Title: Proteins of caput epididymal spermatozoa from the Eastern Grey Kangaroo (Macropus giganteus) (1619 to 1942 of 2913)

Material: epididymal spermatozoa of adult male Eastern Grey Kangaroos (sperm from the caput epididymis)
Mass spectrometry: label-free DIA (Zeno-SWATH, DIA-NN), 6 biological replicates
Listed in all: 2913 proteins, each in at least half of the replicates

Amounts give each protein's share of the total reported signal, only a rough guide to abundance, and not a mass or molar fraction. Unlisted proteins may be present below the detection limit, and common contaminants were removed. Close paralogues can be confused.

ALG5 – Dolichyl-phosphate beta-glucosyltransferase from Phascolarctos cinereus [74 ppm]
CCDC42 – Coiled-coil domain-containing protein 42 from Phascolarctos cinereus [74 ppm, found in 5 of 6]
TMPO – LOW QUALITY PROTEIN: thymopoietin from Phascolarctos cinereus [74 ppm, found in 5 of 6]
LOC110214211 – Ly-6/neurotoxin-like protein 1 from Phascolarctos cinereus [74 ppm]
HSPB1 – Heat shock protein beta-1 from Vombatus ursinus [74 ppm]
CA13 – Carbonic anhydrase from Phascolarctos cinereus [74 ppm]
SRPRA – Signal recognition particle receptor subunit alpha from Vombatus ursinus [74 ppm]
MCAT – Malonyl-CoA-acyl carrier protein transacylase, mitochondrial from Vombatus ursinus [74 ppm]
DNAJC13 – DnaJ homolog subfamily C member 13 isoform X2 from Phascolarctos cinereus [74 ppm]
LOC110200408 – Myotubularin-related protein 9 from Phascolarctos cinereus [73 ppm]
CAND2 – Cullin associated and neddylation dissociated 2 (putative) from Vombatus ursinus [73 ppm, found in 3 of 6]
AP1S1 – AP complex subunit sigma from Phascolarctos cinereus [73 ppm]
TRAPPC5 – Trafficking protein particle complex subunit 5 from Phascolarctos cinereus [73 ppm, found in 5 of 6]
FDXR – NADPH:adrenodoxin oxidoreductase, mitochondrial from Phascolarctos cinereus [73 ppm]
LRPPRC – Leucine-rich PPR motif-containing protein, mitochondrial from Phascolarctos cinereus [73 ppm]
CHCHD3 – MICOS complex subunit MIC19 isoform X1 from Phascolarctos cinereus [73 ppm]
ARSD – Arylsulfatase D from Vombatus ursinus [73 ppm]
PFN3 – Profilin from Phascolarctos cinereus [73 ppm]
LOC114046951 – Xaa-Pro dipeptidase from Vombatus ursinus [73 ppm]
CLPTM1 – CLPTM1 regulator of GABA type A receptor forward trafficking from Vombatus ursinus [73 ppm]
MLYCD – Malonyl-CoA decarboxylase, mitochondrial from Phascolarctos cinereus [72 ppm]
LOC110213517 – Glutathione S-transferase from Phascolarctos cinereus [72 ppm]
GCN1 – GCN1 activator of EIF2AK4 from Vombatus ursinus [72 ppm]
GAS8 – Dynein regulatory complex subunit 4 from Phascolarctos cinereus [72 ppm]
FECH – Ferrochelatase from Phascolarctos cinereus [72 ppm, found in 4 of 6]
PDXK – Pyridoxal kinase from Phascolarctos cinereus [72 ppm]
LETM2 – LETM1 domain-containing protein LETM2, mitochondrial from Phascolarctos cinereus [72 ppm]
LRRC28 – Leucine-rich repeat-containing protein 28 isoform X1 from Phascolarctos cinereus [72 ppm]
TTC38 – Tetratricopeptide repeat protein 38 from Phascolarctos cinereus [72 ppm]
RAB29 – Ras-related protein Rab from Phascolarctos cinereus [72 ppm]
DYNC1LI2 – Dynein light intermediate chain from Phascolarctos cinereus [72 ppm]
ECI2 – Enoyl-CoA delta isomerase 2, mitochondrial from Phascolarctos cinereus [71 ppm, found in 5 of 6]
ITGB1 – Integrin beta from Vombatus ursinus [71 ppm]
SUPV3L1 – ATP-dependent RNA helicase SUPV3L1, mitochondrial from Vombatus ursinus [71 ppm]
MRPL47 – Large ribosomal subunit protein uL29m from Vombatus ursinus [71 ppm]
PPP1CC – Serine/threonine-protein phosphatase from Vombatus ursinus [71 ppm]
AGPS – Alkylglycerone-phosphate synthase from Vombatus ursinus [71 ppm]
PAM16 – Mitochondria-associated granulocyte macrophage CSF-signaling molecule from Phascolarctos cinereus [71 ppm]
ARL6IP1 – ADP-ribosylation factor-like protein 6-interacting protein 1 isoform X1 from Phascolarctos cinereus [71 ppm]
UBXN6 – UBX domain-containing protein 6 from Vombatus ursinus [71 ppm]
QSOX1 – Sulfhydryl oxidase from Phascolarctos cinereus [71 ppm]
HEBP2 – Heme-binding protein 2 from Vombatus ursinus [71 ppm]
AK7 – Adenylate kinase 7 from Vombatus ursinus [71 ppm]
SLC27A1 – Arachidonate--CoA ligase from Vombatus ursinus [71 ppm]
LOC110193362 – Non-structural maintenance of chromosomes element 3 homolog from Phascolarctos cinereus [70 ppm, found in 4 of 6]
KCTD12 – Potassium channel tetramerization domain containing 12 from Vombatus ursinus [70 ppm]
HSPA4 – Heat shock 70 kDa protein 4 from Vombatus ursinus [70 ppm]
GLRX5 – Glutaredoxin-related protein 5, mitochondrial from Vombatus ursinus [70 ppm]
CBX3 – Chromobox protein homolog 3 isoform X2 from Phascolarctos cinereus [70 ppm]
ADAM7 – Disintegrin and metalloproteinase domain-containing protein 7 from Phascolarctos cinereus [70 ppm]
COL14A1 – Collagen alpha-1(XIV) chain from Phascolarctos cinereus [70 ppm, found in 5 of 6]
ATP6V1G1 – V-type proton ATPase subunit G from Phascolarctos cinereus [70 ppm]
LOC110209363 – Carnitine O-palmitoyltransferase 2, mitochondrial from Phascolarctos cinereus [70 ppm]
CFAP276 – Cilia and flagella associated protein 276 from Vombatus ursinus [70 ppm]
CMAS – N-acylneuraminate cytidylyltransferase from Vombatus ursinus [70 ppm]
PPCS – Phosphopantothenate--cysteine ligase from Phascolarctos cinereus [70 ppm]
MAT2B – Methionine adenosyltransferase 2 subunit beta from Vombatus ursinus [70 ppm]
MOV10 – RNA helicase from Vombatus ursinus [70 ppm]
FLNB – Filamin-B isoform X4 from Phascolarctos cinereus [70 ppm, found in 5 of 6]
GNL1 – Guanine nucleotide-binding protein-like 1 from Vombatus ursinus [70 ppm]
SNRPE – Small nuclear ribonucleoprotein E from Phascolarctos cinereus [70 ppm]
CAMK4 – Calcium/calmodulin-dependent protein kinase type IV from Vombatus ursinus [70 ppm]
RAB43 – Ras-related protein Rab-43 from Phascolarctos cinereus [70 ppm]
LOC114043059 – Ubiquitin carboxyl-terminal hydrolase from Vombatus ursinus [70 ppm]
SART3 – Spliceosome associated factor 3, U4/U6 recycling protein from Phascolarctos cinereus [69 ppm]
D2HGDH – D-2-hydroxyglutarate dehydrogenase, mitochondrial from Vombatus ursinus [69 ppm]
LOC114034536 – L-xylulose reductase from Vombatus ursinus [69 ppm]
FARSA – Phenylalanine--tRNA ligase alpha subunit from Vombatus ursinus [69 ppm]
LOC110217816 – Mitochondrial adenyl nucleotide antiporter SLC25A24 from Phascolarctos cinereus [69 ppm, found in 4 of 6]
MTX2 – Metaxin-2 from Phascolarctos cinereus [69 ppm]
CCDC183 – Coiled-coil domain-containing protein 183 isoform X1 from Phascolarctos cinereus [69 ppm]
PLEC – Plectin from Phascolarctos cinereus [69 ppm]
CARNMT1 – Carnosine N-methyltransferase from Phascolarctos cinereus [69 ppm]
HPX – Hemopexin from Vombatus ursinus [69 ppm, found in 5 of 6]
MYH9 – Myosin-9 from Phascolarctos cinereus [69 ppm]
HIP1 – Huntingtin-interacting protein 1-related protein from Vombatus ursinus [69 ppm]
CLN5 – Bis(monoacylglycero)phosphate synthase CLN5 from Vombatus ursinus [69 ppm]
HGSNAT – Heparan-alpha-glucosaminide N-acetyltransferase from Phascolarctos cinereus [69 ppm, found in 5 of 6]
SLC30A9 – Proton-coupled zinc antiporter SLC30A9, mitochondrial from Phascolarctos cinereus [69 ppm]
UFL1 – E3 UFM1-protein ligase 1 from Phascolarctos cinereus [69 ppm]
MYDGF – Myeloid derived growth factor from Vombatus ursinus [69 ppm]
GGACT – Gamma-glutamylaminecyclotransferase from Phascolarctos cinereus [69 ppm]
LOC114049493 – Nuclear pore complex protein Nup133 from Vombatus ursinus [69 ppm, found in 5 of 6]
HNRNPUL1 – Heteroous nuclear ribonucleoprotein U like 1 from Vombatus ursinus [68 ppm]
LOC110220929 – SLC35A4 upstream open reading frame protein from Phascolarctos cinereus [68 ppm, found in 5 of 6]
UBR4 – LOW QUALITY PROTEIN: E3 ubiquitin-protein ligase UBR4 from Phascolarctos cinereus [68 ppm]
CPNE3 – Copine-3 from Phascolarctos cinereus [68 ppm]
TOMM5 – Mitochondrial import receptor subunit TOM5 homolog from Phascolarctos cinereus [68 ppm, found in 5 of 6]
YARS1 – Tyrosine--tRNA ligase from Vombatus ursinus [68 ppm]
EIF5 – Eukaryotic translation initiation factor 5 from Vombatus ursinus [68 ppm]
CLYBL – Citramalyl-CoA lyase, mitochondrial from Phascolarctos cinereus [68 ppm]
PGM5 – Phosphoglucomutase-like protein 5 from Phascolarctos cinereus [68 ppm]
SIRT2 – NAD-dependent protein deacetylase from Vombatus ursinus [68 ppm]
NUP54 – 54 kDa nucleoporin from Vombatus ursinus [68 ppm]
EFTUD2 – 116 kDa U5 small nuclear ribonucleoprotein component from Vombatus ursinus [68 ppm]
DYNC1I2 – Cytoplasmic dynein 1 intermediate chain 2 from Vombatus ursinus [68 ppm]
LRRC74A – Leucine-rich repeat-containing protein 74A isoform X1 from Phascolarctos cinereus [68 ppm, found in 4 of 6]
SLK – non-specific serine/threonine protein kinase from Vombatus ursinus [68 ppm]
PTPN9 – Tyrosine-protein phosphatase non-receptor type 9 from Phascolarctos cinereus [68 ppm]
HMGCL – Hydroxymethylglutaryl-CoA lyase, mitochondrial from Vombatus ursinus [68 ppm]
COL1A2 – Collagen type I alpha 2 chain from Vombatus ursinus [68 ppm, found in 5 of 6]
UGDH – UDP-glucose 6-dehydrogenase from Vombatus ursinus [68 ppm]
NLRX1 – NLR family member X1 from Phascolarctos cinereus [67 ppm]
ATIC – Bifunctional purine biosynthesis protein ATIC from Phascolarctos cinereus [67 ppm]
TMEM165 – GDT1 family protein from Vombatus ursinus [67 ppm]
CLCC1 – Chloride channel CLIC-like protein 1 from Phascolarctos cinereus [67 ppm]
TARS2 – Threonine--tRNA ligase, mitochondrial from Phascolarctos cinereus [67 ppm, found in 5 of 6]
RCN2 – Reticulocalbin-2 from Vombatus ursinus [67 ppm]
EIF3J – Eukaryotic translation initiation factor 3 subunit J from Phascolarctos cinereus [67 ppm]
TRIM28 – Transcription intermediary factor 1-beta from Phascolarctos cinereus [67 ppm]
NUP210L – Nuclear pore membrane glycoprotein 210-like isoform X4 from Phascolarctos cinereus [67 ppm]
TXNL1 – Thioredoxin-like protein 1 from Vombatus ursinus [67 ppm]
PDZK1 – Na(+)/H(+) exchange regulatory cofactor NHE-RF3 from Phascolarctos cinereus [67 ppm, found in 5 of 6]
NUP205 – Nucleoporin 205 from Vombatus ursinus [67 ppm]
PTBP3 – Polypyrimidine tract-binding protein 1 from Vombatus ursinus [67 ppm]
AKR1B1 – aldose reductase from Phascolarctos cinereus [67 ppm]
PPP2R5E – Serine/threonine-protein phosphatase 2A 56 kDa regulatory subunit from Vombatus ursinus [67 ppm]
OXSM – 3-oxoacyl-[acyl-carrier-protein] synthase, mitochondrial from Phascolarctos cinereus [67 ppm]
BASP1 – Brain acid soluble protein 1 from Phascolarctos cinereus [66 ppm]
RIBC2 – RIB43A-like with coiled-coils protein 2 from Phascolarctos cinereus [66 ppm, found in 5 of 6]
GBE1 – 1,4-alpha-glucan-branching enzyme from Phascolarctos cinereus [66 ppm]
SLC25A32 – Solute carrier family 25 member 32 from Vombatus ursinus [66 ppm]
TSSK6 – Testis-specific serine/threonine-protein kinase 6 from Vombatus ursinus [66 ppm]
BNIP1 – BCL2 interacting protein 1 from Vombatus ursinus [66 ppm, found in 4 of 6]
MYLK – Myosin light chain kinase, smooth muscle from Phascolarctos cinereus [66 ppm]
DNAH8 – LOW QUALITY PROTEIN: dynein heavy chain 8, axonemal from Phascolarctos cinereus [66 ppm]
REXO2 – Oligoribonuclease, mitochondrial from Vombatus ursinus [66 ppm]
SHMT2 – Serine hydroxymethyltransferase from Vombatus ursinus [66 ppm, found in 5 of 6]
PRCP – Lysosomal Pro-X carboxypeptidase from Vombatus ursinus [66 ppm, found in 5 of 6]
CENPA – Centromere protein A from Vombatus ursinus [66 ppm]
ILF2 – Interleukin enhancer-binding factor 2 from Phascolarctos cinereus [66 ppm]
DNAJB13 – DnaJ homolog subfamily B member 13 from Phascolarctos cinereus [66 ppm]
SLC25A34 – Solute carrier family 25 member 34 from Phascolarctos cinereus [66 ppm]
SCARB2 – Scavenger receptor class B member 2 from Vombatus ursinus [66 ppm]
HSD17B8 – (3R)-3-hydroxyacyl-CoA dehydrogenase from Vombatus ursinus [66 ppm]
SIL1 – Nucleotide exchange factor SIL1 from Phascolarctos cinereus [66 ppm]
VAMP8 – Vesicle-associated membrane protein 8 from Vombatus ursinus [66 ppm]
HMGB2 – High mobility group protein B2 from Vombatus ursinus [66 ppm]
HDAC1 – Histone deacetylase 1 from Vombatus ursinus [66 ppm]
DPP3 – Dipeptidyl peptidase 3 from Phascolarctos cinereus [65 ppm]
USP4 – Ubiquitin carboxyl-terminal hydrolase from Vombatus ursinus [65 ppm]
EIF3D – Eukaryotic translation initiation factor 3 subunit D from Vombatus ursinus [65 ppm]
PLS1 – Plastin-1 from Phascolarctos cinereus [65 ppm]
PARL – Presenilin-associated rhomboid-like protein, mitochondrial from Phascolarctos cinereus [65 ppm]
TSN – Translin from Vombatus ursinus [65 ppm]
GSPT1 – Eukaryotic peptide chain release factor GTP-binding subunit ERF3A isoform X1 from Phascolarctos cinereus [65 ppm]
LOC110194859 – Cytosolic 5'-nucleotidase 1A-like isoform X1 from Phascolarctos cinereus [65 ppm, found in 4 of 6]
JAGN1 – Protein jagunal homolog 1 from Vombatus ursinus [65 ppm]
CHKB – Ethanolamine kinase from Vombatus ursinus [65 ppm, found in 5 of 6]
CTSA – Carboxypeptidase from Vombatus ursinus [65 ppm]
DNAH1 – Dynein axonemal heavy chain 1 from Vombatus ursinus [65 ppm]
ARHGAP18 – Rho GTPase-activating protein 18 from Vombatus ursinus [65 ppm, found in 5 of 6]
NUP50 – Nuclear pore complex protein Nup50 from Vombatus ursinus [65 ppm, found in 5 of 6]
FLNB – Filamin B from Vombatus ursinus [65 ppm]
TOMM70 – Mitochondrial import receptor subunit TOM70 from Vombatus ursinus [65 ppm]
PLA2G6 – 85/88 kDa calcium-independent phospholipase A2 from Phascolarctos cinereus [65 ppm]
MRPL12 – Large ribosomal subunit protein bL12m from Phascolarctos cinereus [65 ppm]
RAD23A – UV excision repair protein RAD23 from Vombatus ursinus [65 ppm]
RARS1 – Arginine--tRNA ligase, cytoplasmic from Vombatus ursinus [64 ppm]
MOSPD2 – Motile sperm domain-containing protein 2 isoform X1 from Phascolarctos cinereus [64 ppm]
A0A4X2M0J2 – Cx9C motif-containing protein 4 from Vombatus ursinus [64 ppm]
ACYP2 – Acylphosphatase from Vombatus ursinus [64 ppm, found in 5 of 6]
OSBP – Oxysterol-binding protein from Phascolarctos cinereus [64 ppm]
SNRNP70 – U1 small nuclear ribonucleoprotein 70 kDa from Phascolarctos cinereus [64 ppm]
SIRT3 – Sirtuin 3 from Vombatus ursinus [64 ppm]
SPTB – Spectrin beta chain from Phascolarctos cinereus [64 ppm, found in 4 of 6]
SARAF – Store-operated calcium entry-associated regulatory factor from Phascolarctos cinereus [64 ppm]
DHRS1 – Dehydrogenase/reductase SDR family member 1 from Phascolarctos cinereus [64 ppm]
TIMM8A – Mitochondrial import inner membrane translocase subunit from Phascolarctos cinereus [64 ppm, found in 5 of 6]
PPP2R1B – Protein phosphatase 2 scaffold subunit Abeta from Vombatus ursinus [64 ppm]
CFAP57 – Cilia- and flagella-associated protein 57 from Vombatus ursinus [64 ppm]
SLC2A1 – Solute carrier family 2, facilitated glucose transporter member 1 from Phascolarctos cinereus [64 ppm, found in 5 of 6]
PHKG2 – phosphorylase kinase from Vombatus ursinus [64 ppm]
ARG2 – Arginase from Vombatus ursinus [63 ppm]
NUP98 – Nuclear pore complex protein Nup98-Nup96 from Phascolarctos cinereus [63 ppm]
LOC114049583 – Lysosomal-trafficking regulator from Vombatus ursinus [63 ppm]
ABCF1 – ATP-binding cassette sub-family F member 1 from Vombatus ursinus [63 ppm]
APOB – Apolipoprotein B-100 isoform X1 from Phascolarctos cinereus [63 ppm, found in 4 of 6]
CTNND1 – Catenin delta 1 from Vombatus ursinus [63 ppm]
TMEM53 – Transmembrane protein 53 from Vombatus ursinus [63 ppm]
UBQLN1 – Ubiquilin-1 isoform X1 from Phascolarctos cinereus [63 ppm]
DCTN1 – Dynactin subunit 1 from Vombatus ursinus [63 ppm]
NUDT21 – Cleavage and polyadenylation specificity factor subunit 5 from Phascolarctos cinereus [63 ppm]
SNRPB – Small nuclear ribonucleoprotein-associated protein from Vombatus ursinus [63 ppm, found in 5 of 6]
CYP20A1 – Cytochrome P450 family 20 subfamily A member 1 from Vombatus ursinus [63 ppm]
STRAP – Serine-threonine kinase receptor-associated protein from Vombatus ursinus [62 ppm]
LOC114050105 – Signal recognition particle 9 kDa protein from Vombatus ursinus [62 ppm]
PTBP1 – Polypyrimidine tract-binding protein 1 from Vombatus ursinus [62 ppm]
PDCD10 – Programmed cell death protein 10 from Vombatus ursinus [62 ppm]
NCAM2 – Neural cell adhesion molecule 2 from Phascolarctos cinereus [62 ppm]
TPST2 – Protein-tyrosine sulfotransferase from Vombatus ursinus [62 ppm]
STAU1 – Double-stranded RNA-binding protein Staufen homolog 1 from Vombatus ursinus [62 ppm, found in 3 of 6]
ALDH3B1 – Aldehyde dehydrogenase from Phascolarctos cinereus [62 ppm]
IARS1 – Isoleucine--tRNA ligase, cytoplasmic from Vombatus ursinus [62 ppm]
PSPC1 – Paraspeckle component 1 from Vombatus ursinus [62 ppm]
NUDT5 – ADP-sugar pyrophosphatase from Vombatus ursinus [62 ppm]
RAB18 – Ras-related protein Rab-18 from Phascolarctos cinereus [62 ppm]
SERPIND1 – Serpin family D member 1 from Vombatus ursinus [62 ppm, found in 4 of 6]
ELAVL1 – ELAV-like protein from Vombatus ursinus [61 ppm]
ASPA – Aspartoacylase from Vombatus ursinus [61 ppm]
INPP1 – Inositol polyphosphate 1-phosphatase from Phascolarctos cinereus [61 ppm]
LOC114044631 – Core Histone H2A/H2B/H3 domain-containing protein from Vombatus ursinus [61 ppm, found in 3 of 6]
UBE3A – Ubiquitin-protein ligase E3A from Vombatus ursinus [61 ppm]
PFKL – ATP-dependent 6-phosphofructokinase from Phascolarctos cinereus [61 ppm]
ACOX1 – Peroxisomal acyl-coenzyme A oxidase 1 from Phascolarctos cinereus [61 ppm]
SDCBP – Syntenin-1 isoform X1 from Phascolarctos cinereus [61 ppm, found in 5 of 6]
ERGIC3 – Endoplasmic reticulum-Golgi intermediate compartment protein from Vombatus ursinus [61 ppm]
UBLCP1 – Ubiquitin-like domain-containing CTD phosphatase 1 from Vombatus ursinus [61 ppm]
TIMM9 – Mitochondrial import inner membrane translocase subunit from Vombatus ursinus [61 ppm]
TMEM11 – Transmembrane protein 11 from Vombatus ursinus [61 ppm]
LOC110196025 – Probable C-mannosyltransferase DPY19L1 isoform X1 from Phascolarctos cinereus [61 ppm]
A0A4X2M5L5 – Collagen alpha-5(VI) chain from Vombatus ursinus [61 ppm]
ANTKMT – Adenine nucleotide translocase lysine methyltransferase from Vombatus ursinus [61 ppm, found in 5 of 6]
ACSL1 – Long-chain-fatty-acid--CoA ligase from Phascolarctos cinereus [60 ppm, found in 5 of 6]
LOC114032244 – AAA+ ATPase domain-containing protein from Vombatus ursinus [60 ppm]
SPTAN1 – Spectrin alpha chain, non-erythrocytic 1 from Phascolarctos cinereus [60 ppm]
BCKDK – Protein-serine/threonine kinase from Vombatus ursinus [60 ppm]
CRAT – Carnitine O-acetyltransferase from Phascolarctos cinereus [60 ppm, found in 5 of 6]
DNAH10 – LOW QUALITY PROTEIN: dynein heavy chain 10, axonemal from Phascolarctos cinereus [60 ppm]
FASN – Fatty acid synthase from Phascolarctos cinereus [60 ppm]
RNF138 – E3 ubiquitin-protein ligase RNF138 from Phascolarctos cinereus [60 ppm]
ARF5 – ADP-ribosylation factor from Phascolarctos cinereus [60 ppm]
SRP68 – Signal recognition particle subunit SRP68 from Vombatus ursinus [60 ppm]
YARS2 – Tyrosine--tRNA ligase from Vombatus ursinus [60 ppm, found in 5 of 6]
TOP1 – DNA topoisomerase I from Phascolarctos cinereus [60 ppm]
BPGM – Phosphoglycerate mutase from Phascolarctos cinereus [60 ppm, found in 5 of 6]
CSNK1G2 – non-specific serine/threonine protein kinase from Phascolarctos cinereus [60 ppm]
HERC4 – Probable E3 ubiquitin-protein ligase HERC4 from Vombatus ursinus [60 ppm]
C3 – Complement C3 from Phascolarctos cinereus [60 ppm, found in 4 of 6]
COPS2 – COP9 signalosome complex subunit 2 from Vombatus ursinus [60 ppm]
TEX264 – Testis expressed 264, ER-phagy receptor from Vombatus ursinus [59 ppm]
RGS22 – Regulator of G-protein signaling 22 isoform X1 from Phascolarctos cinereus [59 ppm]
RAB28 – Ras-related protein Rab-28 isoform X1 from Phascolarctos cinereus [59 ppm]
KPNA4 – Importin subunit alpha from Vombatus ursinus [59 ppm]
ETFRF1 – Electron transfer flavoprotein regulatory factor 1 from Vombatus ursinus [59 ppm]
LOC114049845 – Geranylgeranyl pyrophosphate synthase from Vombatus ursinus [59 ppm]
MINDY3 – Ubiquitin carboxyl-terminal hydrolase MINDY from Vombatus ursinus [59 ppm]
PICK1 – PRKCA-binding protein from Vombatus ursinus [59 ppm]
ACTR10 – Actin-related protein 10 from Vombatus ursinus [59 ppm]
AOX1 – aldehyde oxidase from Phascolarctos cinereus [59 ppm]
DCAKD – Dephospho-CoA kinase domain-containing protein from Phascolarctos cinereus [58 ppm]
MAPRE2 – Microtubule-associated protein RP/EB family member 2 from Phascolarctos cinereus [58 ppm]
A0A4X2JSH7 – non-specific serine/threonine protein kinase from Vombatus ursinus [58 ppm]
RABL6 – Rab-like protein 6 from Phascolarctos cinereus [58 ppm]
SSBP1 – Single-stranded DNA-binding protein, mitochondrial from Vombatus ursinus [58 ppm, found in 4 of 6]
DNAJC28 – DnaJ heat shock protein family (Hsp40) member C28 from Vombatus ursinus [58 ppm]
RANBP17 – RAN binding protein 17 from Vombatus ursinus [58 ppm]
TNPO1 – Transportin-1 from Vombatus ursinus [58 ppm]
TMEM120A – Transmembrane protein 120A from Phascolarctos cinereus [58 ppm]
XRN2 – 5'-3' exoribonuclease from Phascolarctos cinereus [58 ppm]
CCDC39 – Coiled-coil domain-containing protein 39 from Vombatus ursinus [58 ppm]
CPNE1 – Copine-1 from Vombatus ursinus [58 ppm]
PFDN5 – Prefoldin subunit 5 from Vombatus ursinus [57 ppm]
PLEKHH2 – Pleckstrin homology domain-containing family H member 2 from Phascolarctos cinereus [57 ppm, found in 5 of 6]
VPS25 – Vacuolar protein-sorting-associated protein 25 from Vombatus ursinus [57 ppm]
SERPINB1 – Leukocyte elastase inhibitor from Phascolarctos cinereus [57 ppm]
MYO6 – Unconventional myosin-VI from Phascolarctos cinereus [57 ppm]
TBCD – Tubulin-specific chaperone D from Phascolarctos cinereus [57 ppm]
ATP1B1 – Sodium/potassium-transporting ATPase subunit beta from Phascolarctos cinereus [57 ppm]
SLC25A37 – Mitoferrin-1 from Vombatus ursinus [57 ppm]
CTSH – Cathepsin H from Vombatus ursinus [57 ppm]
PAOX – Polyamine oxidase from Vombatus ursinus [57 ppm, found in 5 of 6]
RAP2C – Ras-related protein Rap-2 from Vombatus ursinus [57 ppm]
CCDC25 – Coiled-coil domain-containing protein 25 from Vombatus ursinus [57 ppm]
ACACA – Acetyl-CoA carboxylase 1 from Phascolarctos cinereus [57 ppm]
ADSL – Adenylosuccinate lyase from Phascolarctos cinereus [57 ppm, found in 3 of 6]
CUNH1orf123 – CXXC motif containing zinc binding protein from Phascolarctos cinereus [57 ppm]
YBX1 – Nuclease-sensitive element-binding protein 1 isoform X1 from Phascolarctos cinereus [57 ppm]
CLPX – ATP-dependent clpX-like chaperone, mitochondrial from Vombatus ursinus [57 ppm]
CCDC90B – Coiled-coil domain-containing protein 90B, mitochondrial isoform X1 from Phascolarctos cinereus [56 ppm]
ARIH1 – E3 ubiquitin-protein ligase ARIH1 from Vombatus ursinus [56 ppm]
ARL2 – ADP-ribosylation factor-like protein 2 from Vombatus ursinus [56 ppm]
NME4 – Nucleoside diphosphate kinase from Phascolarctos cinereus [56 ppm, found in 5 of 6]
BIN1 – Bridging integrator 1 from Vombatus ursinus [56 ppm]
AARSD1 – Alanyl-tRNA synthetase domain containing 1 from Vombatus ursinus [56 ppm]
LOC110205207 – Golgi-resident adenosine 3',5'-bisphosphate 3'-phosphatase from Phascolarctos cinereus [56 ppm]
GPX1 – Glutathione peroxidase from Phascolarctos cinereus [56 ppm, found in 5 of 6]
RUSF1 – RUS family member 1 from Vombatus ursinus [56 ppm]
UBE2Z – Ubiquitin-conjugating enzyme E2 Z from Phascolarctos cinereus [56 ppm]
DAB2 – Disabled homolog 2 isoform X1 from Phascolarctos cinereus [56 ppm, found in 4 of 6]
SEC13 – Protein SEC13 homolog from Phascolarctos cinereus [56 ppm]
LOC110202369 – Serine/threonine-protein phosphatase from Phascolarctos cinereus [56 ppm]
SEPT6 – Septin from Phascolarctos cinereus [56 ppm]
ACSBG1 – Long-chain-fatty-acid--CoA ligase ACSBG1 from Phascolarctos cinereus [56 ppm]
EML2 – Echinoderm microtubule-associated protein-like 2 isoform X3 from Phascolarctos cinereus [56 ppm]
LOC114026056 – Guanine nucleotide-binding protein subunit alpha from Vombatus ursinus [56 ppm]
FNTA – Protein farnesyltransferase/geranylgeranyltransferase type-1 subunit alpha from Vombatus ursinus [56 ppm]
MORN2 – MORN repeat containing 2 from Vombatus ursinus [56 ppm, found in 4 of 6]
ANGEL2 – Angel homolog 2 from Vombatus ursinus [56 ppm, found in 5 of 6]
CDK5RAP3 – LOW QUALITY PROTEIN: CDK5 regulatory subunit-associated protein 3 from Phascolarctos cinereus [56 ppm]
PDCD11 – Protein RRP5 homolog from Phascolarctos cinereus [55 ppm, found in 5 of 6]
CYFIP1 – Cytoplasmic FMR1-interacting protein from Vombatus ursinus [55 ppm]
GPS1 – COP9 signalosome complex subunit 1 from Vombatus ursinus [55 ppm]
LRRC18 – Leucine-rich repeat-containing protein 18 from Vombatus ursinus [55 ppm]
PPP2R2A – Serine/threonine-protein phosphatase 2A 55 kDa regulatory subunit B from Phascolarctos cinereus [55 ppm]
MYH14 – Myosin-14 from Phascolarctos cinereus [55 ppm]
TMX4 – Thioredoxin related transmembrane protein 4 from Vombatus ursinus [55 ppm]
YOD1 – Ubiquitin thioesterase OTU from Vombatus ursinus [55 ppm]
ADPRHL2 – ADP-ribosylhydrolase ARH3 from Phascolarctos cinereus [55 ppm]
GALNT1 – Polypeptide N-acetylgalactosaminyltransferase from Vombatus ursinus [55 ppm]
AGTRAP – Angiotensin II receptor associated protein from Vombatus ursinus [55 ppm]
NCSTN – Nicastrin from Vombatus ursinus [55 ppm]
RAB21 – Ras-related protein Rab-21 from Vombatus ursinus [55 ppm]
CCDC81 – LOW QUALITY PROTEIN: coiled-coil domain-containing protein 81 from Phascolarctos cinereus [55 ppm]
LOC110205385 – SURF1-like protein from Phascolarctos cinereus [55 ppm]
ADPGK – ADP dependent glucokinase from Vombatus ursinus [55 ppm, found in 5 of 6]
ACACA – Acetyl-CoA carboxylase 1 from Vombatus ursinus [55 ppm, found in 5 of 6]
DKC1 – H/ACA ribonucleoprotein complex subunit DKC1 from Vombatus ursinus [55 ppm]
ACAD11 – Acyl-CoA dehydrogenase family member 11 from Phascolarctos cinereus [54 ppm]
DYM – Dymeclin from Vombatus ursinus [54 ppm]
HACD3 – Very-long-chain (3R)-3-hydroxyacyl-CoA dehydratase from Vombatus ursinus [54 ppm]
DEK – Protein DEK from Vombatus ursinus [54 ppm, found in 5 of 6]
SUPT16H – FACT complex subunit from Vombatus ursinus [54 ppm]
TTR – Transthyretin from Phascolarctos cinereus [54 ppm, found in 4 of 6]
NDUFB11 – NADH dehydrogenase [ubiquinone] 1 beta subcomplex subunit 11, mitochondrial from Vombatus ursinus [54 ppm]
COG7 – Conserved oligomeric Golgi complex subunit 7 from Vombatus ursinus [54 ppm, found in 5 of 6]
APPL2 – DCC-interacting protein 13-beta from Vombatus ursinus [54 ppm]
APRT – Adenine phosphoribosyltransferase from Vombatus ursinus [54 ppm]
CYB5D1 – Cytochrome b5 domain-containing protein 1 from Vombatus ursinus [54 ppm, found in 4 of 6]
PSME4 – Proteasome activator complex subunit 4 from Phascolarctos cinereus [54 ppm]
NAP1L4 – Nucleosome assembly protein 1 like 4 from Vombatus ursinus [54 ppm]
IQANK1 – IQ motif and ankyrin repeat containing 1 from Vombatus ursinus [53 ppm]
THEGL – Testicular haploid expressed gene protein-like isoform X1 from Phascolarctos cinereus [53 ppm, found in 5 of 6]
PNPT1 – Polyribonucleotide nucleotidyltransferase 1, mitochondrial from Vombatus ursinus [53 ppm]